LOC100818098, Beta-galactosidase in Glycine max

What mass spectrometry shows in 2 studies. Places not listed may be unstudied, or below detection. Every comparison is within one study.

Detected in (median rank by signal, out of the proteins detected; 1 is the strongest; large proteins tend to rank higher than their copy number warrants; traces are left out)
- root	no. 870 of 5500 (1 study)
- leaf	no. 4400 of 7200 (1 study)

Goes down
- flooding (2 days) vs non-flooded, in mutant line, in roots including hypocotyl of 4-day-old soybean seedlings, flooding-tolerant mutant line: 1.7× (n=3)